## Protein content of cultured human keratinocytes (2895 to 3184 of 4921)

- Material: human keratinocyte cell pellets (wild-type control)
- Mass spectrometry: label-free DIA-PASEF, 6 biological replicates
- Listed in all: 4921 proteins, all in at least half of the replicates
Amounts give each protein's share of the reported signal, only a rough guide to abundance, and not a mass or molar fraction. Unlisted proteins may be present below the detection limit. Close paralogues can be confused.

2895. ARHGEF16 – Rho guanine nucleotide exchange factor 16 [Q5VV41] | 31 ppm
2896. CROT – Peroxisomal carnitine O-octanoyltransferase [Q9UKG9] | 31 ppm
2897. MOB4 – MOB-like protein phocein [Q9Y3A3] | 31 ppm, seen in 5 of 6
2898. HECTD1 – E3 ubiquitin-protein ligase HECTD1 [Q9ULT8] | 31 ppm
2899. TGFBI – Transforming growth factor-beta-induced protein ig-h3 [Q15582] | 31 ppm
2900. PPAN – Suppressor of SWI4 1 homolog [Q9NQ55] | 31 ppm
2901. MTOR – Serine/threonine-protein kinase mTOR [P42345] | 31 ppm, seen in 5 of 6
2902. HACL1 – 2-hydroxyacyl-CoA lyase 1 [Q9UJ83] | 31 ppm
2903. GHITM – Growth hormone-inducible transmembrane protein [Q9H3K2] | 31 ppm
2904. FNTA – Protein farnesyltransferase/geranylgeranyltransferase type-1 subunit alpha [P49354] | 31 ppm
2905. TAOK1 – Serine/threonine-protein kinase TAO1 [Q7L7X3] | 31 ppm
2906. RBFOX2 – RNA binding protein fox-1 homolog 2 [O43251] | 31 ppm, seen in 5 of 6
2907. UBE4B – Ubiquitin conjugation factor E4 B [O95155] | 31 ppm
2908. MICOS13 – MICOS complex subunit MIC13 [Q5XKP0] | 31 ppm
2909. TAB1 – TGF-beta-activated kinase 1 and MAP3K7-binding protein 1 [Q15750] | 31 ppm, seen in 5 of 6
2910. RNMT – mRNA cap guanine-N(7) methyltransferase [O43148] | 31 ppm
2911. MYADM – Myeloid-associated differentiation marker [Q96S97] | 31 ppm, seen in 5 of 6
2912. SPINT1 – Kunitz-type protease inhibitor 1 [O43278] | 31 ppm
2913. CSTF3 – Cleavage stimulation factor subunit 3 [Q12996] | 30 ppm
2914. SMARCC2 – SWI/SNF complex subunit SMARCC2 [Q8TAQ2] | 30 ppm
2915. TIMM21 – Mitochondrial import inner membrane translocase subunit Tim21 [Q9BVV7] | 30 ppm
2916. CYB5A – Cytochrome b5 [P00167] | 30 ppm, seen in 5 of 6
2917. TRIP4 – Activating signal cointegrator 1 [Q15650] | 30 ppm
2918. RBM15 – RNA-binding protein 15 [Q96T37] | 30 ppm
2919. SMTN – Smoothelin [P53814] | 30 ppm
2920. PITHD1 – PITH domain-containing protein 1 [Q9GZP4] | 30 ppm
2921. PTGR2 – Prostaglandin reductase 2 [Q8N8N7] | 30 ppm, seen in 5 of 6
2922. RPRD1B – Regulation of nuclear pre-mRNA domain-containing protein 1B [Q9NQG5] | 30 ppm
2923. PFDN5 – Prefoldin subunit 5 [Q99471] | 30 ppm
2924. SNX27 – Sorting nexin-27 [Q96L92] | 30 ppm
2925. AQR – RNA helicase aquarius [O60306] | 30 ppm
2926. ASCC1 – Activating signal cointegrator 1 complex subunit 1 [Q8N9N2] | 30 ppm
2927. MTMR1 – Phosphatidylinositol-3-phosphate phosphatase MTMR1 [Q13613] | 30 ppm
2928. TBCD – Tubulin-specific chaperone D [Q9BTW9] | 30 ppm
2929. RUFY1 – RUN and FYVE domain-containing protein 1 [Q96T51] | 30 ppm
2930. TXLNG – Gamma-taxilin [Q9NUQ3] | 30 ppm
2931. PDRG1 – p53 and DNA damage-regulated protein 1 [Q9NUG6] | 30 ppm
2932. SLC67A1 – Solute carrier family 67 member A1 [Q96BI1] | 30 ppm
2933. CIAO2A – Cytosolic iron-sulfur assembly component 2A [Q9H5X1] | 30 ppm, seen in 5 of 6
2934. NCK2 – Cytoplasmic protein NCK2 [O43639] | 30 ppm, seen in 5 of 6
2935. NHP2 – H/ACA ribonucleoprotein complex subunit 2 [Q9NX24] | 30 ppm
2936. GALE – UDP-glucose 4-epimerase [Q14376] | 30 ppm
2937. WDR46 – WD repeat-containing protein 46 [O15213] | 30 ppm
2938. VPS28 – Vacuolar protein sorting-associated protein 28 homolog [Q9UK41] | 30 ppm
2939. MAPKAPK2 – MAP kinase-activated protein kinase 2 [P49137] | 30 ppm, seen in 5 of 6
2940. PROCR – Endothelial protein C receptor [Q9UNN8] | 30 ppm, seen in 5 of 6
2941. BCL2L1 – Bcl-2-like protein 1 [Q07817] | 30 ppm
2942. SLC4A7 – Sodium bicarbonate cotransporter 3 [Q9Y6M7] | 30 ppm
2943. SLC29A1 – Equilibrative nucleoside transporter 1 [Q99808] | 30 ppm
2944. SIL1 – Nucleotide exchange factor SIL1 [Q9H173] | 30 ppm
2945. NKRF – NF-kappa-B-repressing factor [O15226] | 30 ppm
2946. AP1G1 – AP-1 complex subunit gamma-1 [O43747] | 30 ppm
2947. CANT1 – Soluble calcium-activated nucleotidase 1 [Q8WVQ1] | 30 ppm
2948. POLR1E – DNA-directed RNA polymerase I subunit RPA49 [Q9GZS1] | 30 ppm
2949. VPS26B – Vacuolar protein sorting-associated protein 26B [Q4G0F5] | 30 ppm
2950. PSTPIP2 – Proline-serine-threonine phosphatase-interacting protein 2 [Q9H939] | 30 ppm
2951. ACSF2 – Medium-chain acyl-CoA ligase ACSF2, mitochondrial [Q96CM8] | 30 ppm
2952. BDH1 – D-beta-hydroxybutyrate dehydrogenase, mitochondrial [Q02338] | 30 ppm
2953. UFSP2 – Ufm1-specific protease 2 [Q9NUQ7] | 30 ppm, seen in 5 of 6
2954. UTP14A – U3 small nucleolar RNA-associated protein 14 homolog A [Q9BVJ6] | 30 ppm
2955. DNAJC19 – Mitochondrial import inner membrane translocase subunit TIM14 [Q96DA6] | 30 ppm
2956. EFEMP1 – EGF-containing fibulin-like extracellular matrix protein 1 [Q12805] | 30 ppm
2957. MOV10 – Helicase MOV-10 [Q9HCE1] | 30 ppm
2958. ABCB8 – Mitochondrial potassium channel ATP-binding subunit [Q9NUT2] | 30 ppm
2959. DNAJC5 – DnaJ homolog subfamily C member 5 [Q9H3Z4] | 30 ppm
2960. TMX4 – Thioredoxin-related transmembrane protein 4 [Q9H1E5] | 30 ppm
2961. EHBP1 – EH domain-binding protein 1 [Q8NDI1] | 30 ppm
2962. MTMR2 – Phosphatidylinositol-3,5-bisphosphate 3-phosphatase MTMR2 [Q13614] | 30 ppm, seen in 5 of 6
2963. CAMK2D – Calcium/calmodulin-dependent protein kinase type II subunit delta [Q13557] | 29 ppm
2964. EFCAB14 – EF-hand calcium-binding domain-containing protein 14 [O75071] | 29 ppm
2965. CPT2 – Carnitine O-palmitoyltransferase 2, mitochondrial [P23786] | 29 ppm
2966. ARHGEF28 – Rho guanine nucleotide exchange factor 28 [Q8N1W1] | 29 ppm
2967. SORL1 – Sortilin-related receptor [Q92673] | 29 ppm
2968. SMN1 – Survival motor neuron protein [Q16637] | 29 ppm, seen in 5 of 6
2969. ARFGEF1 – Brefeldin A-inhibited guanine nucleotide-exchange protein 1 [Q9Y6D6] | 29 ppm
2970. PRXL2C – Peroxiredoxin-like 2C [Q7RTV5] | 29 ppm
2971. CPSF3 – Cleavage and polyadenylation specificity factor subunit 3 [Q9UKF6] | 29 ppm
2972. SPAG7 – Sperm-associated antigen 7 [O75391] | 29 ppm
2973. IDH3G – Isocitrate dehydrogenase [NAD] subunit gamma, mitochondrial [P51553] | 29 ppm, seen in 5 of 6
2974. DNTTIP2 – Deoxynucleotidyltransferase terminal-interacting protein 2 [Q5QJE6] | 29 ppm
2975. SELENOO – Protein adenylyltransferase SelO, mitochondrial [Q9BVL4] | 29 ppm
2976. AMPD3 – AMP deaminase 3 [Q01432] | 29 ppm
2977. AP1S1 – AP-1 complex subunit sigma-1A [P61966] | 29 ppm
2978. PUS1 – Pseudouridylate synthase 1 homolog [Q9Y606] | 29 ppm
2979. LRP10 – Low-density lipoprotein receptor-related protein 10 [Q7Z4F1] | 29 ppm
2980. NCOA5 – Nuclear receptor coactivator 5 [Q9HCD5] | 29 ppm
2981. POLE3 – DNA polymerase epsilon subunit 3 [Q9NRF9] | 29 ppm
2982. PDCD2 – Programmed cell death protein 2 [Q16342] | 29 ppm
2983. LUC7L – Putative RNA-binding protein Luc7-like 1 [Q9NQ29] | 29 ppm
2984. COG2 – Conserved oligomeric Golgi complex subunit 2 [Q14746] | 29 ppm
2985. STX5 – Syntaxin-5 [Q13190] | 29 ppm
2986. SLC35F2 – Solute carrier family 35 member F2 [Q8IXU6] | 29 ppm, seen in 5 of 6
2987. CUL4A – Cullin-4A [Q13619] | 29 ppm
2988. EXOC5 – Exocyst complex component 5 [O00471] | 29 ppm
2989. CLCA2 – Calcium-activated chloride channel regulator 2 [Q9UQC9] | 29 ppm
2990. XRN1 – 5'-3' exoribonuclease 1 [Q8IZH2] | 29 ppm, seen in 5 of 6
2991. CRELD2 – Protein disulfide isomerase CRELD2 [Q6UXH1] | 29 ppm
2992. PYM1 – Partner of Y14 and mago [Q9BRP8] | 29 ppm
2993. USP8 – Ubiquitin carboxyl-terminal hydrolase 8 [P40818] | 29 ppm
2994. PIGK – GPI-anchor transamidase [Q92643] | 29 ppm
2995. TAOK3 – Serine/threonine-protein kinase TAO3 [Q9H2K8] | 29 ppm
2996. SLC44A2 – Choline transporter-like protein 2 [Q8IWA5] | 29 ppm
2997. FNDC3A – Fibronectin type-III domain-containing protein 3A [Q9Y2H6] | 29 ppm
2998. COG7 – Conserved oligomeric Golgi complex subunit 7 [P83436] | 29 ppm
2999. PPP1R18 – Phostensin [Q6NYC8] | 29 ppm
3000. MAP4K5 – Mitogen-activated protein kinase kinase kinase kinase 5 [Q9Y4K4] | 29 ppm
3001. CSTF2 – Cleavage stimulation factor subunit 2 [P33240] | 29 ppm
3002. PIK3R2 – Phosphatidylinositol 3-kinase regulatory subunit beta [O00459] | 29 ppm, seen in 5 of 6
3003. SYNC – Syncoilin [Q9H7C4] | 29 ppm, seen in 5 of 6
3004. BCKDHA – 2-oxoisovalerate dehydrogenase subunit alpha, mitochondrial [P12694] | 29 ppm
3005. AAMP – Angio-associated migratory cell protein [Q13685] | 29 ppm, seen in 5 of 6
3006. FAR1 – Fatty acyl-CoA reductase 1 [Q8WVX9] | 29 ppm
3007. PLXNB2 – Plexin-B2 [O15031] | 29 ppm
3008. MARS2 – Methionine--tRNA ligase, mitochondrial [Q96GW9] | 29 ppm
3009. GRN – Progranulin [P28799] | 29 ppm
3010. METTL9 – Protein-L-histidine N-pros-methyltransferase [Q9H1A3] | 29 ppm, seen in 5 of 6
3011. POLR1A – DNA-directed RNA polymerase I subunit RPA1 [O95602] | 29 ppm
3012. DNAJB4 – DnaJ homolog subfamily B member 4 [Q9UDY4] | 29 ppm
3013. PCCA – Propionyl-CoA carboxylase alpha chain, mitochondrial [P05165] | 29 ppm
3014. RAB5IF – GEL complex subunit OPTI [Q9BUV8] | 29 ppm, seen in 5 of 6
3015. XPO7 – Exportin-7 [Q9UIA9] | 29 ppm
3016. UTRN – Utrophin [P46939] | 29 ppm
3017. MINPP1 – Multiple inositol polyphosphate phosphatase 1 [Q9UNW1] | 29 ppm
3018. DNPH1 – 5-hydroxymethyl-dUMP N-hydrolase [O43598] | 29 ppm
3019. PROM2 – Prominin-2 [Q8N271] | 29 ppm
3020. HEATR3 – HEAT repeat-containing protein 3 [Q7Z4Q2] | 29 ppm
3021. NRBF2 – Nuclear receptor-binding factor 2 [Q96F24] | 29 ppm
3022. PLCH2 – 1-phosphatidylinositol 4,5-bisphosphate phosphodiesterase eta-2 [O75038] | 29 ppm
3023. CZIB – CXXC motif containing zinc binding protein [Q9NWV4] | 29 ppm, seen in 5 of 6
3024. PLAU – Urokinase-type plasminogen activator [P00749] | 29 ppm
3025. LSM14B – Protein LSM14 homolog B [Q9BX40] | 29 ppm, seen in 5 of 6
3026. SPATS2L – SPATS2-like protein [Q9NUQ6] | 28 ppm
3027. TMEM59 – Transmembrane protein 59 [Q9BXS4] | 28 ppm
3028. RAE1 – mRNA export factor RAE1 [P78406] | 28 ppm, seen in 5 of 6
3029. UCK2 – Uridine-cytidine kinase 2 [Q9BZX2] | 28 ppm
3030. RRM2B – Ribonucleoside-diphosphate reductase subunit M2 B [Q7LG56] | 28 ppm
3031. CBFB – Core-binding factor subunit beta [Q13951] | 28 ppm
3032. ESRP2 – Epithelial splicing regulatory protein 2 [Q9H6T0] | 28 ppm
3033. TBC1D15 – TBC1 domain family member 15 [Q8TC07] | 28 ppm
3034. SDAD1 – Protein SDA1 homolog [Q9NVU7] | 28 ppm
3035. POFUT2 – GDP-fucose protein O-fucosyltransferase 2 [Q9Y2G5] | 28 ppm, seen in 5 of 6
3036. ERLEC1 – Endoplasmic reticulum lectin 1 [Q96DZ1] | 28 ppm
3037. TRAPPC8 – Trafficking protein particle complex subunit 8 [Q9Y2L5] | 28 ppm
3038. RAB38 – Ras-related protein Rab-38 [P57729] | 28 ppm
3039. IKBKG – NF-kappa-B essential modulator [Q9Y6K9] | 28 ppm, seen in 5 of 6
3040. GSDMD – Gasdermin-D [P57764] | 28 ppm, seen in 5 of 6
3041. RRP9 – U3 small nucleolar RNA-interacting protein 2 [O43818] | 28 ppm
3042. RELCH – RAB11-binding protein RELCH [Q9P260] | 28 ppm
3043. TUBGCP2 – Gamma-tubulin complex component 2 [Q9BSJ2] | 28 ppm
3044. CSNK1D/CSNK1E – Casein kinase I isoform delta [P48730] | 28 ppm
3045. DCBLD2 – Discoidin, CUB and LCCL domain-containing protein 2 [Q96PD2] | 28 ppm
3046. CALCOCO1 – Calcium-binding and coiled-coil domain-containing protein 1 [Q9P1Z2] | 28 ppm
3047. WWP2 – NEDD4-like E3 ubiquitin-protein ligase WWP2 [O00308] | 28 ppm
3048. TIMM29 – Mitochondrial import inner membrane translocase subunit Tim29 [Q9BSF4] | 28 ppm
3049. FHOD1 – FH1/FH2 domain-containing protein 1 [Q9Y613] | 28 ppm
3050. FECH – Ferrochelatase, mitochondrial [P22830] | 28 ppm
3051. PATL1 – Protein PAT1 homolog 1 [Q86TB9] | 28 ppm
3052. PTRH1 – Peptidyl-tRNA hydrolase [Q86Y79] | 28 ppm
3053. WDR3 – WD repeat-containing protein 3 [Q9UNX4] | 28 ppm
3054. ELMO2 – Engulfment and cell motility protein 2 [Q96JJ3] | 28 ppm
3055. LRRC8E – Volume-regulated anion channel subunit LRRC8E [Q6NSJ5] | 28 ppm
3056. NUBPL – Iron-sulfur cluster transfer protein NUBPL [Q8TB37] | 28 ppm
3057. GNE – Bifunctional UDP-N-acetylglucosamine 2-epimerase/N-acetylmannosamine kinase [Q9Y223] | 28 ppm
3058. OSBPL10 – Oxysterol-binding protein-related protein 10 [Q9BXB5] | 28 ppm
3059. SARG – Specifically androgen-regulated gene protein [Q9BW04] | 28 ppm, seen in 5 of 6
3060. SHC1 – SHC-transforming protein 1 [P29353] | 28 ppm
3061. ADAM10 – Disintegrin and metalloproteinase domain-containing protein 10 [O14672] | 28 ppm
3062. PBXIP1 – Pre-B-cell leukemia transcription factor-interacting protein 1 [Q96AQ6] | 28 ppm
3063. KRT13 – Keratin, type I cytoskeletal 13 [P13646] | 28 ppm
3064. NEK7 – Serine/threonine-protein kinase Nek7 [Q8TDX7] | 28 ppm, seen in 5 of 6
3065. UBAP2 – Ubiquitin-associated protein 2 [Q5T6F2] | 28 ppm
3066. NOS1 – Nitric oxide synthase 1 [P29475] | 28 ppm, seen in 5 of 6
3067. GLG1 – Golgi apparatus protein 1 [Q92896] | 28 ppm
3068. BYSL – Bystin [Q13895] | 28 ppm
3069. AMPD2 – AMP deaminase 2 [Q01433] | 28 ppm
3070. COA3 – Cytochrome c oxidase assembly factor 3 homolog, mitochondrial [Q9Y2R0] | 28 ppm
3071. CFL2 – Cofilin-2 [Q9Y281] | 28 ppm, seen in 5 of 6
3072. RIPK1 – Receptor-interacting serine/threonine-protein kinase 1 [Q13546] | 28 ppm
3073. NAV1 – Neuron navigator 1 [Q8NEY1] | 28 ppm, seen in 5 of 6
3074. CSNK1G3 – Casein kinase I isoform gamma-3 [Q9Y6M4] | 28 ppm, seen in 5 of 6
3075. SREK1 – Splicing regulatory glutamine/lysine-rich protein 1 [Q8WXA9] | 28 ppm, seen in 5 of 6
3076. HMBS – Porphobilinogen deaminase [P08397] | 28 ppm
3077. TOMM22 – Mitochondrial import receptor subunit TOM22 homolog [Q9NS69] | 28 ppm
3078. ECSIT – Evolutionarily conserved signaling intermediate in Toll pathway, mitochondrial [Q9BQ95] | 28 ppm
3079. TAMM41 – Phosphatidate cytidylyltransferase, mitochondrial [Q96BW9] | 28 ppm
3080. CALCOCO2 – Calcium-binding and coiled-coil domain-containing protein 2 [Q13137] | 28 ppm
3081. NECAP1 – Adaptin ear-binding coat-associated protein 1 [Q8NC96] | 28 ppm
3082. TBRG4 – FAST kinase domain-containing protein 4 [Q969Z0] | 28 ppm, seen in 5 of 6
3083. STAP2 – Signal-transducing adaptor protein 2 [Q9UGK3] | 28 ppm, seen in 5 of 6
3084. SLC25A30 – Kidney mitochondrial carrier protein 1 [Q5SVS4] | 28 ppm, seen in 4 of 6
3085. NBAS – NBAS subunit of NRZ tethering complex [A2RRP1] | 28 ppm
3086. TBK1 – Serine/threonine-protein kinase TBK1 [Q9UHD2] | 28 ppm
3087. AASS – Alpha-aminoadipic semialdehyde synthase, mitochondrial [Q9UDR5] | 28 ppm
3088. SNCA – Alpha-synuclein [P37840] | 28 ppm
3089. USP4 – Ubiquitin carboxyl-terminal hydrolase 4 [Q13107] | 27 ppm, seen in 5 of 6
3090. HBS1L – HBS1-like protein [Q9Y450] | 27 ppm
3091. PCID2 – PCI domain-containing protein 2 [Q5JVF3] | 27 ppm
3092. DCAKD – Dephospho-CoA kinase domain-containing protein [Q8WVC6] | 27 ppm
3093. CDKN2AIP – CDKN2A-interacting protein [Q9NXV6] | 27 ppm
3094. MSI2 – RNA-binding protein Musashi homolog 2 [Q96DH6] | 27 ppm, seen in 5 of 6
3095. ADGRG1 – Adhesion G-protein coupled receptor G1 [Q9Y653] | 27 ppm
3096. ANKRD13A – Ankyrin repeat domain-containing protein 13A [Q8IZ07] | 27 ppm
3097. SCPEP1 – Retinoid-inducible serine carboxypeptidase [Q9HB40] | 27 ppm
3098. SH3KBP1 – SH3 domain-containing kinase-binding protein 1 [Q96B97] | 27 ppm
3099. AHCTF1 – Protein ELYS [Q8WYP5] | 27 ppm, seen in 5 of 6
3100. TNFAIP3 – Tumor necrosis factor alpha-induced protein 3 [P21580] | 27 ppm
3101. GPX8 – Probable glutathione peroxidase 8 [Q8TED1] | 27 ppm
3102. XPO5 – Exportin-5 [Q9HAV4] | 27 ppm
3103. GLMN – Glomulin [Q92990] | 27 ppm
3104. SFXN2 – Sideroflexin-2 [Q96NB2] | 27 ppm
3105. TFAP2A – Transcription factor AP-2-alpha [P05549] | 27 ppm, seen in 5 of 6
3106. ACYP1 – Acylphosphatase-1 [P07311] | 27 ppm
3107. UBXN1 – UBX domain-containing protein 1 [Q04323] | 27 ppm, seen in 5 of 6
3108. CLASP1 – CLIP-associating protein 1 [Q7Z460] | 27 ppm
3109. SMPD4 – Sphingomyelin phosphodiesterase 4 [Q9NXE4] | 27 ppm
3110. FUNDC2 – FUN14 domain-containing protein 2 [Q9BWH2] | 27 ppm, seen in 5 of 6
3111. VTI1B – Vesicle transport through interaction with t-SNAREs homolog 1B [Q9UEU0] | 27 ppm
3112. DYNLT1 – Dynein light chain Tctex-type 1 [P63172] | 27 ppm
3113. VAC14 – Protein VAC14 homolog [Q08AM6] | 27 ppm
3114. PIK3R4 – Phosphoinositide 3-kinase regulatory subunit 4 [Q99570] | 27 ppm
3115. CLDN1 – Claudin-1 [O95832] | 27 ppm
3116. FARS2 – Phenylalanine--tRNA ligase, mitochondrial [O95363] | 27 ppm
3117. AKAP8 – A-kinase anchor protein 8 [O43823] | 27 ppm
3118. MALT1 – Mucosa-associated lymphoid tissue lymphoma translocation protein 1 [Q9UDY8] | 27 ppm
3119. GJA1 – Gap junction alpha-1 protein [P17302] | 27 ppm
3120. MIA2 – Melanoma inhibitory activity protein 2 [Q96PC5] | 27 ppm
3121. OCRL – Inositol polyphosphate 5-phosphatase OCRL [Q01968] | 27 ppm
3122. DIMT1 – Dimethyladenosine transferase [Q9UNQ2] | 27 ppm
3123. BPHL – Serine hydrolase BPHL [Q86WA6] | 27 ppm, seen in 5 of 6
3124. RILPL1 – RILP-like protein 1 [Q5EBL4] | 27 ppm
3125. BIN1 – Myc box-dependent-interacting protein 1 [O00499] | 27 ppm, seen in 5 of 6
3126. RPF1 – Ribosome production factor 1 [Q9H9Y2] | 27 ppm
3127. CDC16 – Cell division cycle protein 16 homolog [Q13042] | 27 ppm
3128. RPP30 – Ribonuclease P protein subunit p30 [P78346] | 27 ppm
3129. SPTBN2 – Spectrin beta chain, non-erythrocytic 2 [O15020] | 27 ppm
3130. UBE2G2 – Ubiquitin-conjugating enzyme E2 G2 [P60604] | 27 ppm, seen in 5 of 6
3131. CDC23 – Cell division cycle protein 23 homolog [Q9UJX2] | 27 ppm
3132. PPM1B – Protein phosphatase 1B [O75688] | 27 ppm
3133. FGD4 – FYVE, RhoGEF and PH domain-containing protein 4 [Q96M96] | 27 ppm
3134. RRP7A – Ribosomal RNA-processing protein 7 homolog A [Q9Y3A4] | 27 ppm
3135. RABGEF1 – Rab5 GDP/GTP exchange factor [Q9UJ41] | 27 ppm, seen in 5 of 6
3136. FMR1 – Fragile X messenger ribonucleoprotein 1 [Q06787] | 27 ppm
3137. MGME1 – Mitochondrial genome maintenance exonuclease 1 [Q9BQP7] | 27 ppm
3138. PRKRA – Interferon-inducible double-stranded RNA-dependent protein kinase activator A [O75569] | 27 ppm
3139. TRIP13 – Pachytene checkpoint protein 2 homolog [Q15645] | 27 ppm, seen in 5 of 6
3140. WFS1 – Wolframin [O76024] | 26 ppm
3141. RANBP6 – Ran-binding protein 6 [O60518] | 26 ppm, seen in 5 of 6
3142. MGST3 – Glutathione S-transferase 3, mitochondrial [O14880] | 26 ppm
3143. PAM – Peptidyl-glycine alpha-amidating monooxygenase [P19021] | 26 ppm, seen in 5 of 6
3144. NCDN – Neurochondrin [Q9UBB6] | 26 ppm
3145. CISD1 – CDGSH iron-sulfur domain-containing protein 1 [Q9NZ45] | 26 ppm
3146. MSH2 – DNA mismatch repair protein Msh2 [P43246] | 26 ppm
3147. RRP1B – Ribosomal RNA processing protein 1 homolog B [Q14684] | 26 ppm
3148. RRP8 – Ribosomal RNA-processing protein 8 [O43159] | 26 ppm
3149. RAB27A – Ras-related protein Rab-27A [P51159] | 26 ppm, seen in 5 of 6
3150. NFIB – Nuclear factor 1 B-type [O00712] | 26 ppm, seen in 5 of 6
3151. GALNT1 – Polypeptide N-acetylgalactosaminyltransferase 1 [Q10472] | 26 ppm
3152. CD109 – CD109 antigen [Q6YHK3] | 26 ppm
3153. CCDC51 – Mitochondrial potassium channel [Q96ER9] | 26 ppm
3154. BNIP1 – Vesicle transport protein SEC20 [Q12981] | 26 ppm
3155. TBC1D23 – TBC1 domain family member 23 [Q9NUY8] | 26 ppm
3156. SHPK – Sedoheptulokinase [Q9UHJ6] | 26 ppm
3157. GPR107 – Protein GPR107 [Q5VW38] | 26 ppm
3158. RABGAP1L – Rab GTPase-activating protein 1-like [Q5R372] | 26 ppm
3159. HINT3 – Adenosine 5'-monophosphoramidase HINT3 [Q9NQE9] | 26 ppm, seen in 5 of 6
3160. SPART – Spartin [Q8N0X7] | 26 ppm
3161. ADD1 – Alpha-adducin [P35611] | 26 ppm
3162. PIEZO1 – Piezo-type mechanosensitive ion channel component 1 [Q92508] | 26 ppm
3163. LAMTOR2 – Ragulator complex protein LAMTOR2 [Q9Y2Q5] | 26 ppm
3164. PTGES2 – Prostaglandin E synthase 2 [Q9H7Z7] | 26 ppm
3165. PAK1IP1 – p21-activated protein kinase-interacting protein 1 [Q9NWT1] | 26 ppm, seen in 5 of 6
3166. DSC1 – Desmocollin-1 [Q08554] | 26 ppm
3167. MTIF2 – Translation initiation factor IF-2, mitochondrial [P46199] | 26 ppm
3168. RB1CC1 – RB1-inducible coiled-coil protein 1 [Q8TDY2] | 26 ppm
3169. TYW5 – tRNA wybutosine-synthesizing protein 5 [A2RUC4] | 26 ppm, seen in 5 of 6
3170. IMP4 – U3 small nucleolar ribonucleoprotein protein IMP4 [Q96G21] | 26 ppm
3171. NOP16 – Nucleolar protein 16 [Q9Y3C1] | 26 ppm
3172. DECR2 – Peroxisomal 2,4-dienoyl-CoA reductase [(3E)-enoyl-CoA-producing] [Q9NUI1] | 26 ppm
3173. CRNKL1 – Crooked neck-like protein 1 [Q9BZJ0] | 26 ppm
3174. NBN – Nibrin [O60934] | 26 ppm
3175. CHCHD6 – MICOS complex subunit MIC25 [Q9BRQ6] | 26 ppm
3176. PDPR – Pyruvate dehydrogenase phosphatase regulatory subunit, mitochondrial [Q8NCN5] | 26 ppm
3177. CNOT9 – CCR4-NOT transcription complex subunit 9 [Q92600] | 26 ppm
3178. HDGFL2 – Hepatoma-derived growth factor-related protein 2 [Q7Z4V5] | 26 ppm
3179. COG6 – Conserved oligomeric Golgi complex subunit 6 [Q9Y2V7] | 26 ppm, seen in 5 of 6
3180. PLEKHF1 – Pleckstrin homology domain-containing family F member 1 [Q96S99] | 26 ppm
3181. SRA1 – Steroid receptor RNA activator 1 [Q9HD15] | 26 ppm
3182. UTP3 – Something about silencing protein 10 [Q9NQZ2] | 26 ppm
3183. NCBP2 – Nuclear cap-binding protein subunit 2 [P52298] | 26 ppm
3184. NPEPL1 – Probable aminopeptidase NPEPL1 [Q8NDH3] | 26 ppm